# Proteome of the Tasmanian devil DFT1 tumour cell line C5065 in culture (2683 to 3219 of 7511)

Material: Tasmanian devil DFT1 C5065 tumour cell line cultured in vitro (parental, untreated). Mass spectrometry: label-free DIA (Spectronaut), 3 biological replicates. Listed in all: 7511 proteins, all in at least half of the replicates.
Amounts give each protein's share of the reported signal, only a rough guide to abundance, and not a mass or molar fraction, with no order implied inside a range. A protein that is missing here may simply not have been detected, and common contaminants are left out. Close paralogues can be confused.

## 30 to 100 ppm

| Symbol | Description |
| --- | --- |
| A0A7N4NN40 | Rad60/SUMO-like domain-containing protein |
| A0A7N4NTW2 | MICAL like 1 |
| A0A7N4P4A0 | 14 kDa phosphohistidine phosphatase |
| A0A7N4P5T2 | Ig-like domain-containing protein |
| A0A7N4PAL2 | Groucho/TLE N-terminal Q-rich domain-containing protein |
| A0A7N4PGY2 | IF rod domain-containing protein |
| A0A7N4PHN6 | ER membrane protein complex subunit 10 |
| A0A7N4PI92 | L1 transposable element RRM domain-containing protein |
| A0A7N4PQ37 | Glycogen [starch] synthase |
| A0A7N4V3J7 | TOG domain-containing protein |
| ABCF3 | ATP binding cassette subfamily F member 3 |
| ABHD16A | Abhydrolase domain containing 16A, phospholipase |
| ABHD6 | Abhydrolase domain containing 6, acylglycerol lipase |
| ABR | ABR activator of RhoGEF and GTPase |
| ADPRH | ADP-ribosylarginine hydrolase |
| ADSS1 | Adenylosuccinate synthetase isozyme 1 |
| AGL | Glycogen debranching enzyme |
| AKT1 | RAC-alpha serine/threonine-protein kinase |
| AMDHD2 | N-acetylglucosamine-6-phosphate deacetylase |
| ANK2 | Ankyrin 2 |
| ANKLE2 | Ankyrin repeat and LEM domain containing 2 |
| ANKMY2 | Ankyrin repeat and MYND domain containing 2 |
| AP1S2 | AP complex subunit sigma |
| AP3M1 | AP-3 complex subunit mu-1 |
| AP3S1 | Adaptor related protein complex 3 subunit sigma 1 |
| APBA3 | Amyloid beta precursor protein binding family A member 3 |
| ARF5 | ADP ribosylation factor 5 |
| ARFGEF2 | ADP ribosylation factor guanine nucleotide exchange factor 2 |
| ARHGAP17 | Rho GTPase activating protein 17 |
| ARHGEF16 | Rho guanine nucleotide exchange factor 16 |
| ARPC1A | Actin-related protein 2/3 complex subunit |
| ASAP2 | ArfGAP with SH3 domain, ankyrin repeat and PH domain 2 |
| ASXL2 | ASXL transcriptional regulator 2 |
| ATL1 | GB1/RHD3-type G domain-containing protein |
| ATP13A1 | Endoplasmic reticulum transmembrane helix translocase |
| ATP6V0D2 | V-type proton ATPase subunit |
| ATP6V1D | V-type proton ATPase subunit D |
| ATP6V1G2 | V-type proton ATPase subunit G |
| ATPAF2 | ATP synthase mitochondrial F1 complex assembly factor 2 |
| ATR | Serine/threonine-protein kinase ATR |
| AUP1 | Lipid droplet-regulating VLDL assembly factor AUP1 |
| BAK1 | BCL2 antagonist/killer 1 |
| BAZ1B | Bromodomain adjacent to zinc finger domain 1B |
| BCHE | Carboxylic ester hydrolase |
| BCKDHB | Branched chain keto acid dehydrogenase E1 subunit beta |
| BCLAF1 | BCL2 associated transcription factor 1 |
| BLOC1S2 | Biogenesis of lysosomal organelles complex 1 subunit 2 |
| BNIP1 | BCL2 interacting protein 1 |
| BTRC | Beta-transducin repeat containing E3 ubiquitin protein ligase |
| C1H5orf22 | CE022 protein |
| C4H1orf52 | CA052 protein |
| CAB39 | Calcium binding protein 39 |
| CAPN5 | Calpain 5 |
| CCDC22 | Coiled-coil domain-containing protein 22 |
| CCDC25 | Coiled-coil domain-containing protein 25 |
| CCDC47 | PAT complex subunit CCDC47 |
| CCDC50 | Coiled-coil domain containing 50 |
| CD109 | CD109 molecule |
| CDK4 | Cyclin dependent kinase 4 |
| CEP170 | Centrosomal protein 170 |
| CEP350 | Centrosomal protein 350 |
| CHKA | Choline kinase alpha |
| CHP1 | Calcineurin like EF-hand protein 1 |
| CLDND1 | Claudin domain containing 1 |
| CLEC16A | C-type lectin domain containing 16A |
| CLPB | AAA+ ATPase domain-containing protein |
| CLUAP1 | Clusterin associated protein 1 |
| COL4A1 | Collagen type IV alpha 1 chain |
| COLEC12 | Collectin-12 |
| COMMD2 | COMM domain containing 2 |
| COQ3 | Ubiquinone biosynthesis O-methyltransferase, mitochondrial |
| CPSF4 | Cleavage and polyadenylation specificity factor subunit 4 |
| CPT2 | Carnitine palmitoyltransferase 2 |
| CREB1 | cAMP responsive element binding protein 1 |
| CRK | CRK proto-oncogene, adaptor protein |
| CRYAB | Alpha-crystallin B chain |
| CSNK1D | Protein kinase domain-containing protein |
| CTPS2 | CTP synthase |
| CTR9 | CTR9 homolog, Paf1/RNA polymerase II complex component |
| CUTC | Copper homeostasis protein cutC homolog |
| CUX1 | Homeobox protein cut-like |
| CYTH1 | Cytohesin 1 |
| DCAF4 | Uncharacterized protein |
| DCAF7 | DDB1 and CUL4 associated factor 7 |
| DCTN5 | Dynactin subunit 5 |
| DCTN6 | Dynactin subunit 6 |
| DDX41 | RNA helicase |
| DDX51 | ATP-dependent RNA helicase |
| DDX55 | ATP-dependent RNA helicase |
| DEGS1 | sphingolipid 4-desaturase |
| DENND4C | DENN domain containing 4C |
| DENR | Density-regulated protein |
| DERA | deoxyribose-phosphate aldolase |
| DHCR24 | 24-dehydrocholesterol reductase |
| DIAPH2 | Diaphanous related formin 2 |
| DNAAF9 | Cilia and flagella associated protein 61 |
| DNAJC3 | DnaJ heat shock protein family (Hsp40) member C3 |
| DNAJC9 | DnaJ heat shock protein family (Hsp40) member C9 |
| DNTTIP2 | Fcf2 pre-rRNA processing C-terminal domain-containing protein |
| DPP6 | A-type potassium channel modulatory protein DPP6 |
| DSTYK | Dual serine/threonine and tyrosine protein kinase |
| DYNLT1 | Dynein light chain Tctex-type 1 |
| ECHDC1 | Ethylmalonyl-CoA decarboxylase 1 |
| ECPAS | Ecm29 proteasome adaptor and scaffold |
| EIPR1 | EARP and GARP complex-interacting protein 1 |
| ELOC | Elongin-C |
| ELP3 | Elongator complex protein 3 |
| EML2 | EMAP like 2 |
| EMP1 | Epithelial membrane protein 1 |
| EPS15 | Epidermal growth factor receptor pathway substrate 15 |
| ERAL1 | GTPase Era, mitochondrial |
| EXD2 | Exonuclease 3'-5' domain containing 2 |
| EXOC1 | Exocyst complex component 1 |
| EXOC3 | Exocyst complex component 3 |
| EXOSC10 | Exosome component 10 |
| EXOSC6 | Exosome component 6 |
| EXOSC9 | Exosome complex component RRP45 |
| F3 | Tissue factor |
| FAHD2A | Fumarylacetoacetate hydrolase domain containing 2A |
| FAM114A2 | Family with sequence similarity 114 member A2 |
| FARP1 | FERM, ARH/RhoGEF and pleckstrin domain protein 1 |
| FBXL20 | F-box and leucine rich repeat protein 20 |
| FBXO3 | F-box protein 3 |
| FKBP8 | peptidylprolyl isomerase |
| FNBP1 | Formin binding protein 1 |
| FNDC3A | Fibronectin type III domain containing 3A |
| FNTB | Protein farnesyltransferase subunit beta |
| FRG1 | FSHD region gene 1 |
| FTSJ3 | pre-rRNA processing protein FTSJ3 |
| G6PC3 | Glucose-6-phosphatase |
| GAB1 | GRB2 associated binding protein 1 |
| GAMT | guanidinoacetate N-methyltransferase |
| GET1 | Guided entry of tail-anchored proteins factor 1 |
| GGCX | Vitamin K-dependent gamma-carboxylase |
| GGH | folate gamma-glutamyl hydrolase |
| GIT1 | GIT ArfGAP 1 |
| GLTP | Glycolipid transfer protein |
| GNL3L | CP-type G domain-containing protein |
| GNPAT | Dihydroxyacetone phosphate acyltransferase |
| GOPC | Golgi associated PDZ and coiled-coil motif containing |
| GOSR1 | Golgi SNAP receptor complex member 1 |
| GPAT3 | Glycerol-3-phosphate acyltransferase 3 |
| GSS | Glutathione synthetase |
| GSTT2B | glutathione transferase |
| GTF2F2 | General transcription factor IIF subunit 2 |
| GTPBP1 | GTP binding protein 1 |
| H6PD | Hexose-6-phosphate dehydrogenase/glucose 1-dehydrogenase |
| HACL1 | 2-hydroxyacyl-CoA lyase 1 |
| HAX1 | HCLS1-associated protein X-1 |
| HEATR3 | HEAT repeat containing 3 |
| HMGCL | Hydroxymethylglutaryl-CoA lyase, mitochondrial |
| HSD17B7 | Hydroxysteroid 17-beta dehydrogenase 7 |
| HSPA13 | Heat shock protein family A (Hsp70) member 13 |
| INHBA | Inhibin beta A chain |
| INPPL1 | Phosphatidylinositol 3,4,5-trisphosphate 5-phosphatase 2 |
| ITIH3 | Inter-alpha-trypsin inhibitor heavy chain 3 |
| KANK4 | KN motif and ankyrin repeat domains 4 |
| KATNA1 | Katanin p60 ATPase-containing subunit A1 |
| KDM1A | Lysine-specific histone demethylase |
| KIAA0930 | KIAA0930 |
| KIAA1217 | KIAA1217 |
| KIAA2013 | KIAA2013 |
| KIF3A | Kinesin-like protein |
| KNOP1 | Small acidic protein-like domain-containing protein |
| LAMTOR4 | Ragulator complex protein LAMTOR4 |
| LARP4 | La ribonucleoprotein 4 |
| LCMT1 | Leucine carboxyl methyltransferase 1 |
| LGALSL | Galectin |
| LIMS1 | LIM and senescent cell antigen-like-containing domain protein |
| LOC100915785 | Nudix hydrolase domain-containing protein |
| LOC100919810 | Transmembrane 9 superfamily member |
| LOC100920900 | Sushi domain-containing protein |
| LOC100922607 | Cytochrome b5 heme-binding domain-containing protein |
| LOC100928587 | MSP domain-containing protein |
| LOC100928839 | NADH-cytochrome b5 reductase |
| LOC100930150 | Sepiapterin reductase |
| LOC100930436 | Alpha-aspartyl dipeptidase |
| LOC100935262 | HSF-type DNA-binding domain-containing protein |
| LOC116423152 | TAFII55 protein conserved region domain-containing protein |
| LPCAT1 | Lysophosphatidylcholine acyltransferase 1 |
| LPP | LIM domain containing preferred translocation partner in lipoma |
| LRRC40 | Leucine rich repeat containing 40 |
| MAP3K20 | Mitogen-activated protein kinase kinase kinase 20 |
| MBD3 | MBD domain-containing protein |
| MED17 | Mediator of RNA polymerase II transcription subunit 17 |
| MFSD1 | Major facilitator superfamily domain containing 1 |
| MMGT1 | Membrane magnesium transporter |
| MPHOSPH10 | U3 small nucleolar ribonucleoprotein protein MPP10 |
| MPST | Sulfurtransferase |
| MRM3 | Mitochondrial rRNA methyltransferase 3 |
| MRPL17 | Large ribosomal subunit protein bL17m |
| MRPL39 | TGS domain-containing protein |
| MRPS35 | Mitochondrial ribosomal protein S35 |
| MTOR | Serine/threonine-protein kinase mTOR |
| MVK | Mevalonate kinase |
| MYEF2 | Myelin expression factor 2 |
| MYO6 | Unconventional myosin-VI |
| NCEH1 | Neutral cholesterol ester hydrolase 1 |
| NDUFAF4 | NADH dehydrogenase [ubiquinone] 1 alpha subcomplex assembly factor 4 |
| NIP7 | 60S ribosome subunit biogenesis protein NIP7 homolog |
| NMRAL1 | NmrA-like domain-containing protein |
| NOP10 | Nucleolar protein 10 |
| NPM3 | Nucleophosmin/nucleoplasmin 3 |
| NR2F6 | Nuclear receptor subfamily 2 group F member 6 |
| NRIP1 | Nuclear receptor interacting protein 1 |
| NSMCE2 | E3 SUMO-protein ligase NSE2 |
| NUP133 | Nucleoporin 133 |
| OPTN | Optineurin |
| PALM | Paralemmin |
| PANK2 | Pantothenate kinase 2 |
| PANK4 | 4'-phosphopantetheine phosphatase |
| PARN | Poly(A)-specific ribonuclease PARN |
| PCM1 | Pericentriolar material 1 |
| PDXP | Pyridoxal phosphatase |
| PEX26 | Peroxisomal biogenesis factor 26 |
| PHF14 | PHD finger protein 14 |
| PIK3R4 | non-specific serine/threonine protein kinase |
| PITHD1 | PITH domain containing 1 |
| PLEKHA1 | Pleckstrin homology domain containing A1 |
| PLPP2 | Phosphatidic acid phosphatase type 2/haloperoxidase domain-containing protein |
| POGLUT1 | Glycosyl transferase CAP10 domain-containing protein |
| POLR1A | DNA-directed RNA polymerase subunit |
| POLR2G | DNA-directed RNA polymerase subunit |
| POLR3F | DNA-directed RNA polymerase III subunit RPC6 |
| PPIE | Peptidyl-prolyl cis-trans isomerase E |
| PPIP5K2 | Inositol hexakisphosphate and diphosphoinositol-pentakisphosphate kinase |
| PPP1R18 | Protein phosphatase 1 regulatory subunit 18 |
| PPP2R5E | Serine/threonine-protein phosphatase 2A 56 kDa regulatory subunit |
| PPP3CA | Serine/threonine-protein phosphatase |
| PPP4R1 | Protein phosphatase 4 regulatory subunit 1 |
| PREB | Prolactin regulatory element-binding protein |
| PRORP | ribonuclease P |
| PRPF4B | Serine/threonine-protein kinase PRP4 homolog |
| PRUNE2 | CRAL-TRIO domain-containing protein |
| PTGFRN | Prostaglandin F2 receptor inhibitor |
| PTP4A2 | Protein tyrosine phosphatase 4A2 |
| PTPRA | Receptor-type tyrosine-protein phosphatase alpha |
| PUDP | Pseudouridine 5'-phosphatase |
| PUM2 | Pumilio RNA binding family member 2 |
| PUS3 | Pseudouridine synthase 3 |
| PXDN | Peroxidasin |
| RAB33A | RAB33A, member RAS oncogene family |
| RAB34 | RAB34, member RAS oncogene family |
| RAB3D | Ras-related protein Rab-3 |
| RAB3GAP1 | Rab3 GTPase-activating protein catalytic subunit |
| RAB3GAP2 | RAB3 GTPase activating non-catalytic protein subunit 2 |
| RABAC1 | PRA1 family protein |
| RAP1GDS1 | Rap1 GTPase-GDP dissociation stimulator 1 |
| RASA1 | RAS p21 protein activator 1 |
| RBBP5 | RB binding protein 5, histone lysine methyltransferase complex subunit |
| RBM22 | Pre-mRNA-splicing factor RBM22 |
| RBM24 | RNA binding motif protein 24 |
| RCBTB1 | RCC1 and BTB domain containing protein 1 |
| RCE1 | Farnesylated proteins-converting enzyme 2 |
| RCN2 | Reticulocalbin 2 |
| RDH13 | Retinol dehydrogenase 13 |
| RFC2 | Replication factor C subunit 2 |
| RFC3 | Replication factor C subunit 3 |
| RILPL1 | Rab interacting lysosomal protein like 1 |
| RPS6KA4 | non-specific serine/threonine protein kinase |
| RPS6KB1 | Ribosomal protein S6 kinase |
| RSF1 | Remodeling and spacing factor 1 |
| RUFY3 | RUN and FYVE domain containing 3 |
| RWDD4 | RWD domain containing 4 |
| SAFB2 | Scaffold attachment factor B2 |
| SAP30BP | SAP30 binding protein |
| SBNO1 | Strawberry notch homolog 1 |
| SCRN2 | Secernin 2 |
| SEH1L | SEH1 like nucleoporin |
| SELENOI | Selenoprotein I |
| SELENOT | Selenoprotein T |
| SERHL2 | Serine hydrolase like 2 |
| SF3A2 | Splicing factor 3a subunit 2 |
| SLC25A22 | Solute carrier family 25 member 22 |
| SLC25A4 | ADP/ATP translocase |
| SLC25A51 | Solute carrier family 25 member 51 |
| SMAP2 | Small ArfGAP2 |
| SMARCA1 | SWI/SNF related, matrix associated, actin dependent regulator of chromatin, subfamily a, member 1 |
| SMC5 | Structural maintenance of chromosomes protein 5 |
| SMPD1 | Sphingomyelin phosphodiesterase |
| SMPD4 | Sphingomyelin phosphodiesterase 4 |
| SNTA1 | Syntrophin alpha 1 |
| SPEN | Spen family transcriptional repressor |
| SPTLC2 | Serine palmitoyltransferase long chain base subunit 2 |
| SQSTM1 | Sequestosome 1 |
| SREK1 | Splicing regulatory glutamic acid and lysine rich protein 1 |
| SRGAP1 | SLIT-ROBO Rho GTPase activating protein 1 |
| SRP19 | Signal recognition particle 19 kDa protein |
| SRP9 | Signal recognition particle 9 kDa protein |
| SRPRA | SRP receptor subunit alpha |
| SSU72 | RNA polymerase II subunit A C-terminal domain phosphatase SSU72 |
| STAM | Signal transducing adaptor molecule |
| STIM1 | Stromal interaction molecule 1 |
| STRBP | Spermatid perinuclear RNA-binding protein |
| STRIP1 | Striatin interacting protein 1 |
| STX4 | Syntaxin 4 |
| SUGCT | Succinyl-CoA:glutarate-CoA transferase |
| SYMPK | Symplekin scaffold protein |
| SYNE1 | Spectrin repeat containing nuclear envelope protein 1 |
| TARBP2 | RISC-loading complex subunit TARBP2 |
| TBC1D13 | TBC1 domain family member 13 |
| TBK1 | TANK binding kinase 1 |
| TBL1XR1 | TBL1X/Y related 1 |
| TBP | TATA-box binding protein |
| TEFM | Transcription elongation factor, mitochondrial |
| THUMPD3 | THUMP domain containing 3 |
| TIMELESS | Timeless circadian regulator |
| TIMM17A | Mitochondrial import inner membrane translocase subunit TIM17 |
| TIMM8B | Mitochondrial import inner membrane translocase subunit |
| TLE5 | Groucho/TLE N-terminal Q-rich domain-containing protein |
| TM7SF3 | Transmembrane 7 superfamily member 3 |
| TMEM184C | Transmembrane protein 184C |
| TMEM263 | Transmembrane protein 263 |
| TMEM45A | Transmembrane protein 45A |
| TOM1L2 | Target of myb1 like 2 membrane trafficking protein |
| TOMM7 | Mitochondrial import receptor subunit TOM7 homolog |
| TPPP | Tubulin polymerization promoting protein |
| TRMT1L | TRMT1-like protein |
| TRMT6 | tRNA (adenine(58)-N(1))-methyltransferase non-catalytic subunit TRM6 |
| TRMU | Mitochondrial tRNA-specific 2-thiouridylase 1 |
| TTC9 | Tetratricopeptide repeat domain 9 |
| TUBGCP3 | Gamma-tubulin complex component |
| TXNDC9 | Thioredoxin domain containing 9 |
| UBE2A | Ubiquitin conjugating enzyme E2 A |
| UBE2F | UBC core domain-containing protein |
| UBE2O | Ubiquitin conjugating enzyme E2 O |
| UBE2Q1 | Ubiquitin conjugating enzyme E2 Q1 |
| UBE3A | Ubiquitin-protein ligase E3A |
| UBE3C | HECT-type E3 ubiquitin transferase |
| UBE4B | Ubiquitin conjugation factor E4 |
| UNC45A | Unc-45 myosin chaperone A |
| UQCC1 | Ubiquinol-cytochrome c reductase complex assembly factor 1 |
| USP11 | Ubiquitin carboxyl-terminal hydrolase |
| UTP18 | UTP18 small subunit processome component |
| VAC14 | Protein VAC14 homolog |
| VPS13C | Vacuolar protein sorting 13 homolog C |
| VPS16 | Vacuolar protein sorting-associated protein 16 homolog |
| VPS18 | Vacuolar protein sorting-associated protein 18 homolog |
| VPS35L | VPS35 endosomal protein-sorting factor-like |
| VTI1B | Vesicle transport through interaction with t-SNAREs 1B |
| WAPL | WAPL cohesin release factor |
| WARS2 | tryptophan--tRNA ligase |
| WASHC2C | FAM21/CAPZIP domain-containing protein |
| WDR11 | WD repeat domain 11 |
| WDR26 | WD repeat domain 26 |
| WDR37 | WD repeat domain 37 |
| WDR70 | WD repeat domain 70 |
| WDR74 | WD repeat domain 74 |
| WNK1 | non-specific serine/threonine protein kinase |
| XAB2 | XPA binding protein 2 |
| ZBTB10 | Zinc finger and BTB domain containing 10 |
| ZFPL1 | Zinc finger protein-like 1 |
| ZMIZ1 | Zinc finger MIZ-type containing 1 |

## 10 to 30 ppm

| Symbol | Protein |
| --- | --- |
| A0A7N4P6A4 | DEP domain-containing protein |
| A0A7N4P6M3 | Epiplakin 1 |
| A0A7N4PUP3 | N-acetylglucosamine kinase |
| A0A7N4PZ74 | Collagen type XXVIII alpha 1 chain |
| AARSD1 | Alanyl-tRNA synthetase domain containing 1 |
| AATF | Apoptosis antagonizing transcription factor |
| ADAM17 | ADAM metallopeptidase domain 17 |
| AGO1 | Argonaute RISC component 1 |
| AGPAT3 | Phospholipid/glycerol acyltransferase domain-containing protein |
| AKAP6 | A-kinase anchoring protein 6 |
| ANTXRL | Anthrax toxin receptor |
| AP1S1 | Adaptor related protein complex 1 subunit sigma 1 |
| ARFGEF1 | ADP ribosylation factor guanine nucleotide exchange factor 1 |
| ARG2 | Arginase |
| ARL2BP | ADP-ribosylation factor-like protein 2-binding protein |
| ARL6 | ADP-ribosylation factor-like protein 6 |
| ASF1A | Anti-silencing function 1A histone chaperone |
| ASL | Argininosuccinate lyase |
| ATP11C | Phospholipid-transporting ATPase |
| ATRX | DNA helicase |
| BAG1 | Ubiquitin-like domain-containing protein |
| BAIAP2 | Brain-specific angiogenesis inhibitor 1-associated protein 2 |
| C4H17orf49 | Chromatin complexes subunit BAP18 |
| C9orf64 | Queuosine 5'-phosphate N-glycosylase/hydrolase |
| CALCOCO1 | Calcium binding and coiled-coil domain 1 |
| CALD1 | Caldesmon 1 |
| CBL | E3 ubiquitin-protein ligase CBL |
| CCNH | Cyclin-H |
| CDC34 | Cell division cycle 34, ubiqiutin conjugating enzyme |
| CDC42EP1 | CDC42 effector protein 1 |
| CDK17 | Cyclin dependent kinase 17 |
| CERT1 | Ceramide transfer protein |
| CHD1 | DNA helicase |
| CHMP6 | Charged multivesicular body protein 6 |
| CIAO1 | Probable cytosolic iron-sulfur protein assembly protein CIAO1 |
| CMTR1 | Cap-specific mRNA (nucleoside-2'-O-)-methyltransferase 1 |
| CNOT9 | CCR4-NOT transcription complex subunit 9 |
| CNRIP1 | CB1 cannabinoid receptor-interacting protein 1 |
| COQ9 | Ubiquinone biosynthesis protein |
| CPXM1 | Carboxypeptidase X, M14 family member 1 |
| CRELD1 | protein disulfide-isomerase |
| CRNKL1 | Crooked neck pre-mRNA splicing factor 1 |
| CROCC | Ciliary rootlet coiled-coil, rootletin |
| CTNNA2 | Catenin alpha-2 |
| CTSF | Cathepsin F |
| CWC15 | Spliceosome-associated protein CWC15 homolog |
| CWF19L1 | CWF19 like cell cycle control factor 1 |
| DCP2 | Nudix hydrolase domain-containing protein |
| DCX | Doublecortin |
| DIS3 | DIS3 homolog, exosome endoribonuclease and 3'-5' exoribonuclease |
| DIS3L2 | DIS3-like exonuclease 2 |
| DNER | Delta/notch like EGF repeat containing |
| DPYSL4 | Dihydropyrimidinase like 4 |
| DXO | Decapping nuclease |
| EHD1 | EH domain containing 1 |
| EPHB2 | receptor protein-tyrosine kinase |
| ERCC3 | General transcription and DNA repair factor IIH helicase subunit XPB |
| ERG28 | Ergosterol biosynthesis 28 homolog |
| ESF1 | ESF1 nucleolar pre-rRNA processing protein homolog |
| EXOSC7 | Exosome component 7 |
| FAM120B | Constitutive coactivator of peroxisome proliferator-activated receptor gamma |
| FAM151B | FYVE-type domain-containing protein |
| FAM3A | FAM3 metabolism regulating signaling molecule A |
| FARS2 | phenylalanine--tRNA ligase |
| FBXO30 | F-box protein 30 |
| FLRT3 | Fibronectin leucine rich transmembrane protein 3 |
| G3VKC2 | TLE family member 2, transcriptional corepressor |
| GAA | Alpha glucosidase |
| GABPA | GA binding protein transcription factor subunit alpha |
| GIT2 | GIT ArfGAP 2 |
| GNA13 | G protein subunit alpha 13 |
| GUSB | Beta-glucuronidase |
| GYPC | Neurexin/syndecan/glycophorin C domain-containing protein |
| HPSE | Heparanase |
| HSCB | HscB mitochondrial iron-sulfur cluster cochaperone |
| HSPB1 | Heat shock protein beta-1 |
| IVNS1ABP | Influenza virus NS1A binding protein |
| KHDRBS3 | K Homology domain-containing protein |
| KIDINS220 | Kinase D interacting substrate 220 |
| KIF26B | Kinesin family member 26B |
| LGI4 | Leucine rich repeat LGI family member 4 |
| LIG1 | DNA ligase |
| LMF1 | Lipase maturation factor |
| LOC100913235 | 2-iminobutanoate/2-iminopropanoate deaminase |
| LOC100916768 | Uncharacterized protein |
| LOC100925190 | Phosphoglycerate kinase |
| LOC100927276 | Lys-63-specific deubiquitinase |
| LOC100927631 | N-acetyltransferase domain-containing protein |
| LOC100931486 | Grh/CP2 DB domain-containing protein |
| LOC100934493 | Cytochrome c oxidase subunit 6C |
| LOC105750336 | COMM domain-containing protein 5 |
| LSG1 | Large 60S subunit nuclear export GTPase 1 |
| MAP2K3 | Mitogen-activated protein kinase kinase 3 |
| MAPK6 | mitogen-activated protein kinase |
| MAPK8 | Stress-activated protein kinase JNK |
| MEPCE | RNA methyltransferase |
| METTL16 | U6 small nuclear RNA (adenine-(43)-N(6))-methyltransferase |
| METTL7A | Methyltransferase like 7A |
| MFN1 | Mitofusin 1 |
| MRPS33 | Small ribosomal subunit protein mS33 |
| MRPS36 | Mitochondrial ribosomal protein S36 |
| MTFR1L | Mitochondrial fission regulator |
| NCAPD2 | Condensin complex subunit 1 |
| ND1 | NADH-ubiquinone oxidoreductase chain 1 |
| NDC1 | Nucleoporin NDC1 |
| NDUFB6 | NADH dehydrogenase [ubiquinone] 1 beta subcomplex subunit 6 |
| NDUFV2 | NADH:ubiquinone oxidoreductase core subunit V2 |
| NELFB | Negative elongation factor complex member B |
| NEMF | Nuclear export mediator factor |
| NEU1 | exo-alpha-sialidase |
| NF1 | Neurofibromin 1 |
| NID2 | Nidogen 2 |
| NUP85 | Nuclear pore complex protein Nup85 |
| OTULIN | OTU deubiquitinase with linear linkage specificity |
| OXNAD1 | Oxidoreductase NAD binding domain containing 1 |
| PAAF1 | Proteasomal ATPase associated factor 1 |
| PALM2AKAP2 | A-kinase anchor protein 2 C-terminal domain-containing protein |
| PAM16 | Presequence translocase associated motor 16 |
| PDS5A | PDS5 cohesin associated factor A |
| PHF5A | PHD finger protein 5A |
| PHOSPHO2 | Phosphatase, orphan 2 |
| PHYHIPL | Phytanoyl-CoA 2-hydroxylase interacting protein like |
| PIH1D1 | PIH1 domain containing 1 |
| PLPP6 | Phospholipid phosphatase 6 |
| POLR2H | DNA-directed RNA polymerases I, II, and III subunit RPABC3 |
| PRPF40B | Pre-mRNA processing factor 40 homolog B |
| PRTFDC1 | Phosphoribosyl transferase domain containing 1 |
| PRUNE1 | DHHA2 domain-containing protein |
| PSME3IP1 | Proteasome activator subunit 3 interacting protein 1 |
| PUS7 | Pseudouridine synthase 7 |
| RB1CC1 | RB1 inducible coiled-coil 1 |
| RPP30 | Ribonuclease P/MRP subunit p30 |
| RRAS | RAS related |
| SCYL2 | Protein kinase domain-containing protein |
| SEC16A | Protein transport protein sec16 |
| SF3B6 | Splicing factor 3b subunit 6 |
| SFT2D2 | Vesicle transport protein |
| SH3PXD2A | SH3 and PX domains 2A |
| SHCBP1 | Right handed beta helix domain-containing protein |
| SLC35C1 | Solute carrier family 35 member C1 |
| SLC66A3 | Solute carrier family 66 member 3 |
| SMPDL3A | Acid sphingomyelinase-like phosphodiesterase |
| SNF8 | Vacuolar-sorting protein SNF8 |
| SPAG7 | Sperm-associated antigen 7 |
| SRCAP | Snf2 related CREBBP activator protein |
| SSBP2 | Single stranded DNA binding protein 2 |
| STARD7 | StAR related lipid transfer domain containing 7 |
| STK38L | Serine/threonine kinase 38 like |
| STX16 | Syntaxin 16 |
| STX8 | Syntaxin 8 |
| SUDS3 | SDS3 homolog, SIN3A corepressor complex component |
| SUGT1 | SGT1 homolog, MIS12 kinetochore complex assembly cochaperone |
| SWAP70 | Switching B cell complex subunit SWAP70 |
| TAMM41 | Phosphatidate cytidylyltransferase, mitochondrial |
| TAOK3 | TAO kinase 3 |
| TARBP1 | TAR (HIV-1) RNA binding protein 1 |
| TBC1D5 | TBC1 domain family member 5 |
| TBCE | Tubulin-specific chaperone E |
| TIMM10B | Mitochondrial import inner membrane translocase subunit |
| TIMM9 | Mitochondrial import inner membrane translocase subunit |
| TIMP3 | TIMP metallopeptidase inhibitor 3 |
| TMEM164 | Transmembrane protein 164 |
| TMEM209 | Transmembrane protein 209 |
| TMEM214 | Transmembrane protein 214 |
| TOP3A | DNA topoisomerase |
| TPRG1L | HSac2 domain-containing protein |
| TPRKB | EKC/KEOPS complex subunit TPRKB |
| TRMT5 | tRNA (guanine(37)-N1)-methyltransferase |
| TSPAN3 | Tetraspanin 3 |
| TTC19 | Tetratricopeptide repeat domain 19 |
| UFD1 | Ubiquitin recognition factor in ER associated degradation 1 |
| USP48 | Ubiquitin carboxyl-terminal hydrolase 48 |
| UTP14A | UTP14C small subunit processome component |
| VASP | Vasodilator stimulated phosphoprotein |
| VPS41 | Vacuolar protein sorting-associated protein 41 homolog |
| VPS53 | Vacuolar protein sorting-associated protein 53 homolog |
| VRK2 | VRK serine/threonine kinase 2 |
| VTI1A | Vesicle transport through interaction with t-SNAREs 1A |
| VWA1 | von Willebrand factor A domain containing 1 |
| WDR12 | Ribosome biogenesis protein WDR12 |
| XRN1 | 5'-3' exoribonuclease 1 |
| ZC3H14 | Zinc finger CCCH domain-containing protein 14 |
| ZDHHC17 | Palmitoyltransferase |
| ZMYM4 | Zinc finger MYM-type containing 4 |